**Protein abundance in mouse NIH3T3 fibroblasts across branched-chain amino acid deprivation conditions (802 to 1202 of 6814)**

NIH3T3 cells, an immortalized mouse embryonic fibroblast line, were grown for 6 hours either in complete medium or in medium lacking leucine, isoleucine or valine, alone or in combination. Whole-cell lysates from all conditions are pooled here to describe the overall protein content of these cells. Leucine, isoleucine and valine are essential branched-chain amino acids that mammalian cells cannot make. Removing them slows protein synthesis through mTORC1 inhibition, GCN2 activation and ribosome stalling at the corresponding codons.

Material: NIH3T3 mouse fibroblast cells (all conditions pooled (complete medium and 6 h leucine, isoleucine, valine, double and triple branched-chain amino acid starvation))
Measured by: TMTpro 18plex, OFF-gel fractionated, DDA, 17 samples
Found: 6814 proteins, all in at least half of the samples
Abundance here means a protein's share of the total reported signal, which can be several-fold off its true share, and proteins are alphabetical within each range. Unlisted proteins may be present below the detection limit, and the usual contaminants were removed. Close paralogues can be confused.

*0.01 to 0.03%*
Acetoacetyl-CoA synthetase (Aacs) [Q9D2R0]; Abl interactor 1 (Abi1) [Q8CBW3]; Medium-chain specific acyl-CoA dehydrogenase, mitochondrial (Acadm) [P45952]; Acetyl-CoA acetyltransferase, mitochondrial (Acat1) [Q8QZT1]; Apoptotic chromatin condensation inducer in the nucleus (Acin1) [Q9JIX8]; Cytosolic acyl coenzyme A thioester hydrolase (Acot7) [E9PYH2]; Actin-like protein 6A (Actl6a) [Q9Z2N8]; Alcohol dehydrogenase class-3 (Adh5) [P28474]; Adenosine kinase (Adk) [P55264]; Alkylglycerone-phosphate synthase (Agps) [A2AL50]; Apoptosis-inducing factor 1, mitochondrial (Aifm1) [B1AU25]; Aminoacyl tRNA synthase complex-interacting multifunctional protein 1 (Aimp1) [Q3UZG4]; Adenylate kinase isoenzyme 1 (Ak1) [Q9R0Y5]; Aldose reductase-related protein 2 (Akr1b8) [P45377]; AMP deaminase 2 (Ampd2) [Q9DBT5]; Ankyrin repeat domain-containing protein 17 (Ankrd17) [E9Q804]; Annexin A11 (Anxa11) [P97384]; AP-1 complex subunit gamma (Ap1g1) [Q8CBB7]; AP-3 complex subunit beta-1 (Ap3b1) [Q9Z1T1]; Apoptosis inhibitor 5 (Api5) [O35841]; ADP-ribosylation factor 6 (Arf6) [P62331]; Rho GTPase-activating protein 1 (Arhgap1) [Q5FWK3]; Rho GDP-dissociation inhibitor 2 (Arhgdib) [Q61599]; Rho guanine nucleotide exchange factor 1 (Arhgef1) [Q61210]; Rho guanine nucleotide exchange factor 2 (Arhgef2) [H3BJU7]; PRA1 family protein 3 (Arl6ip5) [Q8R5J9]; Actin-related protein 2/3 complex subunit 4 (Arpc4) [P59999]; ATPase family AAA domain-containing protein 3A (Atad3a) [Q925I1].
Endoplasmic reticulum transmembrane helix translocase (Atp13a1) [Q9EPE9]; V-type proton ATPase subunit d 1 (Atp6v0d1) [P51863]; V-type proton ATPase catalytic subunit A (Atp6v1a) [P50516]; V-type proton ATPase subunit E 1 (Atp6v1e1) [P50518]; ATP synthase F1 subunit epsilon (Atpif1) [E9PV44]; BAG family molecular chaperone regulator 2 (Bag2) [Q91YN9]; Large proline-rich protein BAG6 (Bag6) [Q9Z1R2]; Brain-specific angiogenesis inhibitor 1-associated protein 2 (Baiap2) [B1AZ46]; Bleomycin hydrolase (Blmh) [Q8R016]; Ribosome biogenesis protein BOP1 (Bop1) [P97452]; Ribosome biogenesis protein BRX1 homolog (Brix1) [Q9DCA5]; Transcription factor BTF3 homolog 4 (Btf3l4) [Q9CQH7]; Bystin (Bysl) [O54825]; Complement component 1 Q subcomponent-binding protein, mitochondrial (C1qbp) [Q8R5L1]; Calpastatin (Cast) [P51125]; Catalase (Cat) [P24270]; Chromobox protein homolog 1 (Cbx1) [P83917]; Cell division cycle and apoptosis regulator protein 1 (Ccar1) [Q8CH18]; PAT complex subunit CCDC47 (Ccdc47) [Q9D024]; Hematopoietic progenitor cell antigen CD34 (Cd34) [Q64314]; CD44 antigen (Cd44) [A2APM3]; Cell division control protein 42 homolog (Cdc42) [P60766]; Serine/threonine-protein kinase MRCK beta (Cdc42bpb) [Q7TT50]; Cell division cycle 5-like protein (Cdc5l) [Q6A068]; Parafibromin (Cdc73) [Q8JZM7]; Cyclin-dependent kinase 6 (Cdk6) [Q64261]; CCAAT/enhancer-binding protein zeta (Cebpz) [P53569]; Centrosomal protein of 170 kDa (Cep170) [H7BX26].
Centrosomal protein of 55 kDa (Cep55) [Q8BT07]; Craniofacial development protein 1 (Cfdp1) [O88271]; Cofilin-2 (Cfl2) [P45591]; Calcium homeostasis endoplasmic reticulum protein (Cherp) [G5E8I8]; Cholesin (Chlsn) [Q9CXL3]; Charged multivesicular body protein 4b (Chmp4b) [Q9D8B3]; Cysteine and histidine-rich domain-containing protein 1 (Chordc1) [Q9D1P4]; UMP-CMP kinase (Cmpk1) [Q9DBP5]; Calponin-2 (Cnn2) [Q08093]; Calponin-3 (Cnn3) [Q9DAW9]; Collagen alpha-1(I) chain (Col1a1) [P11087]; Coatomer subunit epsilon (Cope) [O89079]; COP9 signalosome complex subunit 3 (Cops3) [O88543]; Coronin-1B (Coro1b) [Q9WUM3]; Cytochrome c oxidase subunit 4 isoform 1, mitochondrial (Cox4i1) [P19783]; Cytochrome c oxidase subunit 6B1 (Cox6b1) [P56391]; Copine-1 (Cpne1) [Q8C166]; Alpha-crystallin B chain (Cryab) [P23927]; Casein kinase II subunit alpha (Csnk2a1) [Q60737]; Casein kinase II subunit alpha' (Csnk2a2) [O54833]; C-terminal-binding protein 2 (Ctbp2) [P56546]; Cullin-1 (Cul1) [Q9WTX6]; Cullin-2 (Cul2) [Q9D4H8]; Cullin-4B (Cul4b) [A2A432]; Cullin-5 (Cul5) [Q9D5V5]; Cytochrome b5 type B (Cyb5b) [Q9CQX2]; Cytochrome P450 20A1 (Cyp20a1) [Q8BKE6]; Disabled homolog 2 (Dab2) [P98078].
Drebrin (Dbn1) [Q9QXS6]; Dynactin subunit 2 (Dctn2) [Q99KJ8]; N(G),N(G)-dimethylarginine dimethylaminohydrolase 1 (Ddah1) [Q9CWS0]; RNA helicase (Ddx24) [F8WJA0]; Spliceosome RNA helicase Ddx39b (Ddx39b) [Q9Z1N5]; ATP-dependent RNA helicase DDX42 (Ddx42) [Q810A7]; Protein DEK (Dek) [Q7TNV0]; Dihydrofolate reductase (Dhfr) [P00375]; Protein diaphanous homolog 1 (Diaph1) [E9PV41]; Exosome complex exonuclease RRP44 (Dis3) [Q9CSH3]; DnaJ homolog subfamily B member 1 (Dnajb1) [Q9QYJ3]; DnaJ homolog subfamily B member 11 (Dnajb11) [Q99KV1]; DnaJ heat shock protein family (Hsp40) member C13 (Dnajc13) [D4AFX7]; DnaJ homolog subfamily C member 2 (Dnajc2) [P54103]; DnaJ homolog subfamily C member 3 (Dnajc3) [Q91YW3]; Dynamin-2 (Dnm2) [P39054]; Deoxynucleotidyltransferase terminal-interacting protein 2 (Dnttip2) [Q8R2M2]; Thymidylate kinase (Dtymk) [P97930]; Deoxyuridine 5'-triphosphate nucleotidohydrolase (Dut) [Q9CQ43]; Cytoplasmic dynein 1 intermediate chain 2 (Dync1i2) [A2BFF8]; Cytoplasmic dynein 1 light intermediate chain 1 (Dync1li1) [Q8R1Q8]; Dynein light chain 1, cytoplasmic (Dynll1) [P63168]; Enhancer of mRNA-decapping protein 4 (Edc4) [G5E896]; Eukaryotic translation elongation factor 1 epsilon-1 (Eef1e1) [Q9D1M4]; EF-hand domain-containing protein D2 (Efhd2) [Q8C845]; Elongation factor-like GTPase 1 (Efl1) [Q8C0D5]; Eukaryotic translation initiation factor 3 subunit K (Eif3k) [Q9DBZ5]; Eukaryotic translation initiation factor 4H (Eif4h) [Q9WUK2].
Eukaryotic translation initiation factor 6 (Eif6) [O55135]; Elongator complex protein 1 (Elp1) [Q7TT37]; ER membrane protein complex subunit 1 (Emc1) [Q8C7X2]; Band 4.1-like protein 3 (Epb41l3) [Q9WV92]; Epidermal growth factor receptor substrate 15 (Eps15) [P42567]; Epidermal growth factor receptor kinase substrate 8 (Eps8) [Q08509]; ELKS/Rab6-interacting/CAST family member 1 (Erc1) [F8VPM7]; Erlin-1 (Erlin1) [Q91X78]; Endoplasmic reticulum resident protein 44 (Erp44) [Q9D1Q6]; Eukaryotic peptide chain release factor subunit 1 (Etf1) [Q8BWY3]; Electron transfer flavoprotein subunit alpha, mitochondrial (Etfa) [Q99LC5]; RNA-binding protein EWS (Ewsr1) [Q61545]; FAS-associated factor 1 (Faf1) [P54731]; Fatty acyl-CoA reductase 1 (Far1) [Q922J9]; Fermitin family homolog 2 (Fermt2) [Q8CIB5]; Peptidyl-prolyl cis-trans isomerase FKBP5 (Fkbp5) [Q64378]; Fragile X mental retardation syndrome 1 homolog (Fmr1) [Q6AXB7]; Ras GTPase-activating protein-binding protein 2 (G3bp2) [P97379]; Gamma-aminobutyric acid receptor-associated protein-like 2 (Gabarapl2) [P60521]; H/ACA ribonucleoprotein complex subunit (Gar1) [D3YZ09]; Golgi-specific brefeldin A-resistance guanine nucleotide exchange factor 1 (Gbf1) [Q6DFZ1]; Glutamate--cysteine ligase regulatory subunit (Gclm) [O09172]; ATPase GET3 (Get3) [O54984]; Lactoylglutathione lyase (Glo1) [Q9CPU0]; Guanine nucleotide-binding protein G(s) subunit alpha isoforms short (Gnas) [Z4YKV1]; Guanine nucleotide-binding protein G(I)/G(S)/G(T) subunit beta-1 (Gnb1) [P62874]; Guanine nucleotide-binding protein-like 3 (Gnl3) [Q8CI11]; Golgi autoantigen, golgin subfamily b, macrogolgin 1 (Golgb1) [E9QAH1].
Aspartate aminotransferase, cytoplasmic (Got1) [P05201]; Glutathione S-transferase Mu 2 (Gstm2) [P15626]; Histone H1.3 (H1-3) [P43277]; Histone H1.4 (H1-4) [P43274]; Histone H1.5 (H1-5) [P43276]; Trifunctional enzyme subunit beta, mitochondrial (Hadhb) [Q99JY0]; Hepatoma-derived growth factor-related protein 2 (Hdgfl2) [Q3UMU9]; Heme-binding protein 1 (Hebp1) [A0A140T8J4]; E3 ubiquitin-protein ligase (Hectd1) [F8WIE5]; Adenosine 5'-monophosphoramidase HINT1 (Hint1) [P70349]; Hydroxymethylglutaryl-CoA synthase, cytoplasmic (Hmgcs1) [Q8JZK9]; Heme oxygenase 2 (Hmox2) [O70252]; Heterogeneous nuclear ribonucleoprotein D-like (Hnrnpdl) [D3YTQ3]; Heterogeneous nuclear ribonucleoprotein H (Hnrnph1) [Q8C2Q7]; Heterogeneous nuclear ribonucleoprotein R (Hnrnpr) [Q8VHM5]; Heterogeneous nuclear ribonucleoprotein U-like protein 2 (Hnrnpul2) [Q00PI9]; Protein Hook homolog 3 (Hook3) [Q8BUK6]; Peroxisomal multifunctional enzyme type 2 (Hsd17b4) [P51660]; Heat shock 70 kDa protein 14 (Hspa14) [Q99M31]; Heat shock 70 kDa protein 1A (Hspa1a) [Q61696]; Insulin-like growth factor 2 mRNA-binding protein 2 (Igf2bp2) [Q5SF07]; Interleukin-1 receptor-like 1 (Il1rl1) [P14719]; Inositol-1-monophosphatase (Impa1) [Q924B0]; IQ motif-containing GTPase-activating protein 3 (Iqgap3) [F8VQ29]; Kinesin-like protein KIF11 (Kif11) [Q6P9P6]; Kinesin-like protein KIF2A (Kif2a) [P28740]; Chromosome-associated kinesin KIF4 (Kif4) [P33174]; Kinesin light chain (Klc1) [Q5UE59].
Kinetochore-associated protein 1 (Kntc1) [Q8C3Y4]; Lysosome-associated membrane glycoprotein 1 (Lamp1) [P11438]; Lysosome-associated membrane glycoprotein 2 (Lamp2) [P17047]; La-related protein 7 (Larp7) [Q05CL8]; Delta(14)-sterol reductase LBR (Lbr) [Q3U9G9]; DNA ligase (Lig1) [Q8R055]; Vesicular integral-membrane protein VIP36 (Lman2) [Q9DBH5]; Lamin-B2 (Lmnb2) [A0A0R4J0Q5]; Lon protease homolog, mitochondrial (Lonp1) [Q8CGK3]; Core histone macro-H2A.1 (Macroh2a1) [Q9QZQ8]; Mitotic spindle assembly checkpoint protein MAD2A (Mad2l1) [Q9Z1B5]; Armet protein (Manf) [Q80ZP8]; Microtubule-associated protein 1A (Map1a) [A2ARP8]; Microtubule-associated protein 6 (Map6) [Q7TSJ2]; Mitogen-activated protein kinase 14 (Mapk14) [P47811]; Mitogen-activated protein kinase 3 (Mapk3) [Q63844]; Microtubule-associated protein RP/EB family member 1 (Mapre1) [Q61166]; Midasin (Mdn1) [A2ANY6]; Methionine aminopeptidase 2 (Metap2) [O08663]; Malectin (Mlec) [Q6ZQI3]; U3 small nucleolar ribonucleoprotein protein MPP10 (Mphosph10) [Q810V0]; DNA mismatch repair protein Msh6 (Msh6) [P54276]; Cytochrome c oxidase subunit 2 (Mtco2) [P00405]; Protein LYRIC (Mtdh) [Q80WJ7]; c-Myc-binding protein (Mycbp) [Q9EQS3]; Unconventional myosin-IXb (Myo9b) [A0A1D5RLW4]; N-alpha-acetyltransferase 25, NatB auxiliary subunit (Naa25) [Q8BWZ3]; N-alpha-acetyltransferase 50 (Naa50) [Q6PGB6].
Nascent polypeptide-associated complex subunit alpha, muscle-specific form (Naca) [P70670]; Nicotinamide phosphoribosyltransferase (Nampt) [Q99KQ4]; N-acetylneuraminate-9-phosphate synthase (Nans) [Q99J77]; Nap1l4 protein (Nap1l4) [B7ZNL2]; Alpha-soluble NSF attachment protein (Napa) [Q9DB05]; RNA cytidine acetyltransferase (Nat10) [Q8K224]; Neural cell adhesion molecule 1 (Ncam1) [P13595]; Nuclear cap-binding protein subunit 1 (Ncbp1) [Q3UYV9]; Nck-associated protein 1 (Nckap1) [P28660]; BOS complex subunit NCLN (Ncln) [Q8VCM8]; Protein NDRG1 (Ndrg1) [Q62433]; Cytochrome c oxidase subunit NDUFA4 (Ndufa4) [Q62425]; NADH-ubiquinone oxidoreductase 75 kDa subunit, mitochondrial (Ndufs1) [Q91VD9]; Ubiquitin-like protein NEDD8 (Nedd8) [P29595]; Neurolysin, mitochondrial (Nln) [Q91YP2]; RNA-binding protein NOB1 (Nob1) [Q8BW10]; Nucleolar protein 6 (Nol6) [Q8R5K4]; Nucleolar and coiled-body phosphoprotein 1 (Nolc1) [A0A286YDV7]; Nucleolar protein 14 (Nop14) [Q8R3N1]; Nucleolar protein 16 (Nop16) [Q9CPT5]; Nuclear protein localization protein 4 homolog (Nploc4) [P60670]; Neuroplastin (Nptn) [H3BIX4]; Cleavage and polyadenylation specificity factor subunit 5 (Nudt21) [Q9CQF3]; FMR1-interacting protein NUFIP2 (Nufip2) [Q5F2E7]; Nucleoporin Nup37 (Nup37) [Q9CWU9]; UDP-N-acetylglucosamine--peptide N-acetylglucosaminyltransferase 110 kDa subunit (Ogt) [Q8CGY8]; Oxysterol-binding protein 1 (Osbp) [Q3B7Z2]; ubiquitinyl hydrolase 1 (Otub1) [D3YWF6].
Paralemmin A kinase anchor protein (Pakap) [A2API8]; Bifunctional 3'-phosphoadenosine 5'-phosphosulfate synthase 2 (Papss2) [A0A494B923]; Parkinson disease protein 7 homolog (Park7) [Q99LX0]; 28 kDa heat- and acid-stable phosphoprotein (Pdap1) [Q3UHX2]; Sister chromatid cohesion protein PDS5 homolog A (Pds5a) [E9QPI5]; Pyridoxal-dependent decarboxylase domain-containing protein 1 (Pdxdc1) [A0A0R4J034]; Pescadillo homolog (Pes1) [Q9EQ61]; ATP-dependent 6-phosphofructokinase, liver type (Pfkl) [P12382]; Membrane-associated progesterone receptor component 2 (Pgrmc2) [Q80UU9]; Phosphatidylinositol transfer protein beta isoform (Pitpnb) [P53811]; Perilipin-3 (Plin3) [Q9DBG5]; Procollagen-lysine,2-oxoglutarate 5-dioxygenase 1 (Plod1) [Q9R0E2]; procollagen-lysine 5-dioxygenase (Plod2) [E9Q718]; Plexin-B2 (Plxnb2) [B2RXS4]; Phosphomannomutase 2 (Pmm2) [Q9Z2M7]; Mitochondrial-processing peptidase subunit alpha (Pmpca) [Q9DC61]; Mitochondrial-processing peptidase subunit beta (Pmpcb) [Q9CXT8]; Polyribonucleotide nucleotidyltransferase 1, mitochondrial (Pnpt1) [Q8K1R3]; Processing of precursor 1, ribonuclease P/MRP family, (S. cerevisiae) (Pop1) [Q9D4G5]; Amidophosphoribosyltransferase (Ppat) [Q8CIH9]; Liprin-beta-1 (Ppfibp1) [Q8C8U0]; Peptidyl-prolyl cis-trans isomerase G (Ppig) [A2AR02]; Serine/threonine-protein phosphatase 2A catalytic subunit beta isoform (Ppp2cb) [P62715]; Serine/threonine-protein phosphatase 2A 55 kDa regulatory subunit B alpha isoform (Ppp2r2a) [Q6P1F6]; Protein phosphatase 3 catalytic subunit alpha (Ppp3ca) [P63328]; Serine/threonine-protein phosphatase 5 (Ppp5c) [Q60676]; Serine/threonine-protein phosphatase 6 catalytic subunit (Ppp6c) [Q9CQR6]; Thioredoxin-dependent peroxide reductase, mitochondrial (Prdx3) [P20108].
Peroxiredoxin-5, mitochondrial (Prdx5) [P99029]; cAMP-dependent protein kinase type II-beta regulatory subunit (Prkar2b) [P31324]; Glucosidase 2 subunit beta (Prkcsh) [O08795]; Protein arginine N-methyltransferase 5 (Prmt5) [Q8CIG8]; Phosphoribosyl pyrophosphate synthase-associated protein 1 (Prpsap1) [Q9D0M1]; Proteasome subunit alpha type-1 (Psma1) [Q9R1P4]; Proteasome subunit alpha type-2 (Psma2) [P49722]; Proteasome subunit beta type-3 (Psmb3) [Q9R1P1]; Proteasome subunit beta type-5 (Psmb5) [O55234]; Proteasome subunit beta type-6 (Psmb6) [Q60692]; 26S proteasome non-ATPase regulatory subunit 5 (Psmd5) [Q8BJY1]; Proteasome activator complex subunit 1 (Psme1) [P97371]; Proteasome activator complex subunit 4 (Psme4) [Q5SSW2]; Prostaglandin E synthase 3 (Ptges3) [Q9R0Q7]; Prostacyclin synthase (Ptgis) [O35074]; Prothymosin alpha (Ptma) [P26350]; Tyrosine-protein phosphatase non-receptor type 11 (Ptpn11) [P35235]; Tyrosine-protein phosphatase non-receptor type 23 (Ptpn23) [Q6PB44]; Pumilio homolog 3 (Pum3) [A0A0N4SUH4]; Transcriptional activator protein Pur-alpha (Pura) [P42669]; Glycogen phosphorylase, brain form (Pygb) [Q8CI94]; Ras-related protein Rab-14 (Rab14) [Q91V41]; Ras-related protein Rab-18 (Rab18) [A0A3Q4EI12]; Ras-related protein Rab-1B (Rab1b) [Q9D1G1]; RAB31, member RAS oncogene family (Rab31) [Q3TXV4]; Ras-related protein Rab-35 (Rab35) [Q6PHN9]; Ras-related protein Rab-5C (Rab5c) [P35278]; Ras-related protein Rab-8A (Rab8a) [P55258].
DNA repair protein RAD50 (Rad50) [Q5SV02]; Ras-related protein Ral-B (Ralb) [Q9JIW9]; Rap1 GTPase-GDP dissociation stimulator 1 (Rap1gds1) [E9Q912]; RNA-binding protein 14 (Rbm14) [Q8C2Q3]; Splicing factor 45 (Rbm17) [Q8JZX4]; RNA-binding protein 28 (Rbm28) [Q8CGC6]; RNA-binding protein 3 (Rbm3) [Q8BG13]; RNA-binding protein 39 (Rbm39) [Q8VH51]; RNA-binding motif, single-stranded-interacting protein 1 (Rbms1) [E9PZ21]; Regulator of chromosome condensation (Rcc1) [Q8VE37]; Reticulocalbin-1 (Rcn1) [Q05186]; Receptor expression-enhancing protein (Reep5) [G3X8R0]; GTP-binding protein Rheb (Rheb) [Q921J2]; Transforming protein RhoA (Rhoa) [Q9QUI0]; Receptor-interacting serine/threonine-protein kinase 3 (Ripk3) [E9PZP3]; Large ribosomal subunit protein eL20 (Rpl18a) [P62717]; Large ribosomal subunit protein eL22 (Rpl22) [P67984]; Large ribosomal subunit protein eL31 (Rpl31) [P62900]; Small ribosomal subunit protein eS24 (Rps24) [P62849]; Small ribosomal subunit protein eS26 (Rps26) [P62855]; non-specific serine/threonine protein kinase (Rps6ka3) [B1AXN9]; Ribosomal protein S6 kinase alpha-4 (Rps6ka4) [Q9Z2B9]; Ras-related protein R-Ras2 (Rras2) [P62071]; Ribosome biogenesis regulatory protein homolog (Rrs1) [Q9CYH6]; Remodeling and spacing factor 1 (Rsf1) [E9PWW9]; RNA transcription, translation and transport factor protein (RTRAF) [Q9CQE8]; RWD domain-containing protein 1 (Rwdd1) [Q9CQK7]; Deoxynucleoside triphosphate triphosphohydrolase SAMHD1 (Samhd1) [Q60710].
GTP-binding protein SAR1a (Sar1a) [Q99JZ4]; SAP domain-containing ribonucleoprotein (Sarnp) [Q9D1J3]; Syntenin-1 (Sdcbp) [O08992]; Succinate dehydrogenase [ubiquinone] flavoprotein subunit, mitochondrial (Sdha) [Q8K2B3]; Succinate dehydrogenase [ubiquinone] iron-sulfur subunit, mitochondrial (Sdhb) [Q9CQA3]; Protein SEC13 homolog (Sec13) [Q9D1M0]; Protein transport protein Sec23B (Sec23b) [Q9D662]; SEC23-interacting protein (Sec23ip) [G3X928]; Translocation protein SEC62 (Sec62) [Q8BU14]; Translocation protein SEC63 homolog (Sec63) [Q8VHE0]; Septin (Septin8) [B7ZC46]; Sphingosine-1-phosphate lyase 1 (Sgpl1) [Q8R0X7]; Solute carrier family 12 member 2 (Slc12a2) [E9QM38]; Small acidic protein (Smap) [Q9R0P4]; SWI/SNF-related matrix-associated actin-dependent regulator of chromatin subfamily A member 4 (Smarca4) [Q3TKT4]; Structural maintenance of chromosomes flexible hinge domain-containing protein 1 (Smchd1) [Q6P5D8]; WD40 repeat-containing protein SMU1 (Smu1) [Q3UKJ7]; U1 small nuclear ribonucleoprotein 70 kDa (Snrnp70) [Q62376]; Small nuclear ribonucleoprotein-associated protein B (Snrpb) [P27048]; Small nuclear ribonucleoprotein Sm D2 (Snrpd2) [P62317]; SNW domain-containing protein 1 (Snw1) [A0A0B4J1E2]; Sorting nexin-2 (Snx2) [Q9CWK8]; Sorting nexin-5 (Snx5) [Q9D8U8]; Sorting nexin-9 (Snx9) [Q91VH2]; Superoxide dismutase [Mn], mitochondrial (Sod2) [P09671]; Protein SON (Son) [Q9QX47]; Spartin (Spart) [Q8R1X6]; Cytospin-B (Specc1) [Q5SXY1].
Sulfide:quinone oxidoreductase, mitochondrial (Sqor) [Q9R112]; SRSF protein kinase 1 (Srpk1) [O70551]; Signal recognition particle receptor subunit beta (Srprb) [P47758]; E3 ubiquitin-protein ligase CHIP (Stub1) [Q9WUD1]; Activated RNA polymerase II transcriptional coactivator p15 (Sub1) [P11031]; Succinate--CoA ligase [GDP-forming] subunit beta, mitochondrial (Suclg2) [Q9Z2I8]; Protein SGT1 homolog (Sugt1) [Q9CX34]; Transcription elongation factor SPT5 (Supt5h) [O55201]; Transcription elongation factor SPT6 (Supt6h) [Q62383]; DNA repair protein SWI5 homolog (Swi5) [V9GXX7]; TBC1 domain family member 15 (Tbc1d15) [Q9CXF4]; Tubulin-specific chaperone A (Tbca) [A0A1Y7VJ48]; Tubulin-folding cofactor B (Tbcb) [Q9D1E6]; Tubulin-specific chaperone D (Tbcd) [Q8BYA0]; Transducin beta-like protein 3 (Tbl3) [Q8C4J7]; Teneurin-4 (Tenm4) [Q3UHK6]; Testin (Tes) [Q3ULB1]; Mitochondrial import inner membrane translocase subunit TIM50 (Timm50) [Q9D880]; TIP41-like protein (Tiprl) [Q8BH58]; Transmembrane emp24 domain-containing protein 10 (Tmed10) [Q9D1D4]; Transmembrane emp24 domain-containing protein 2 (Tmed2) [Q9R0Q3]; Transmembrane protein 43 (Tmem43) [Q9DBS1]; Tropomodulin-3 (Tmod3) [Q9JHJ0]; Lamina-associated polypeptide 2, isoforms alpha/zeta (Tmpo) [Q61033]; Protein O-mannosyl-transferase TMTC3 (Tmtc3) [Q8BRH0]; 182 kDa tankyrase-1-binding protein (Tnks1bp1) [P58871]; Transportin-1 (Tnpo1) [Q8BFY9]; DNA topoisomerase 2-beta (Top2b) [Q64511].
Torsin-1A-interacting protein 1 (Tor1aip1) [Q921T2]; TRIO and F-actin-binding protein (Triobp) [Q99KW3]; CCA tRNA nucleotidyltransferase 1, mitochondrial (Trnt1) [Q8K1J6]; Pre-rRNA-processing protein TSR1 homolog (Tsr1) [Q5SWD9]; Tubulin beta-6 chain (Tubb6) [Q922F4]; Alpha-taxilin (Txlna) [Q6PAM1]; protein disulfide-isomerase (Txndc5) [E9PXX7]; Thioredoxin-like protein 1 (Txnl1) [A0A498WGD8]; Ubiquitin-like modifier-activating enzyme 6 (Uba6) [Q8C7R4]; Ubiquitin-conjugating enzyme E2 K (Ube2k) [P61087]; (E3-independent) E2 ubiquitin-conjugating enzyme UBE2O (Ube2o) [Q6ZPJ3]; Ubiquitin conjugation factor E4 B (Ube4b) [Q9ES00]; E3 ubiquitin-protein ligase UBR2 (Ubr2) [Q6WKZ8]; UBX domain-containing protein 1 (Ubxn1) [A0A498WFS2]; UTP--glucose-1-phosphate uridylyltransferase (Ugp2) [Q91ZJ5]; Cytochrome b-c1 complex subunit 7 (Uqcrb) [Q9CQB4]; Cytochrome b-c1 complex subunit 1, mitochondrial (Uqcrc1) [Q9CZ13]; Ubiquitin carboxyl-terminal hydrolase 14 (Usp14) [Q9JMA1]; Ubiquitin carboxyl-terminal hydrolase 15 (Usp15) [Q8R5H1]; Ubiquitin carboxyl-terminal hydrolase 7 (Usp7) [E9PXY8]; U3 small nucleolar RNA-associated protein 15 homolog (Utp15) [Q8C7V3]; U3 small nucleolar RNA-associated protein 6 homolog (Utp6) [Q8VCY6]; Utrophin (Utrn) [E9Q6R7]; Prefoldin subunit 3 (Vbp1) [P61759]; Vacuolar protein sorting-associated protein 29 (Vps29) [Q9QZ88]; Vacuolar protein sorting-associated protein 4B (Vps4b) [P46467]; Tryptophan--tRNA ligase, cytoplasmic (Wars1) [P32921]; Ribosome biogenesis protein WDR12 (Wdr12) [Q9JJA4].
WD repeat-containing protein 3 (Wdr3) [Q8BHB4]; WD repeat-containing protein 43 (Wdr43) [Q6ZQL4]; Serine/threonine-protein kinase WNK1 (Wnk1) [P83741]; Exportin-5 (Xpo5) [Q924C1]; 5'-3' exoribonuclease 2 (Xrn2) [Q9DBR1]; Y-box-binding protein 1 (Ybx1) [P62960]; Y-box-binding protein 3 (Ybx3) [Q9JKB3]; Zinc finger CCCH domain-containing protein 15 (Zc3h15) [Q3TIV5]; Zinc finger CCCH-type antiviral protein 1 (Zc3hav1) [D3Z5I1].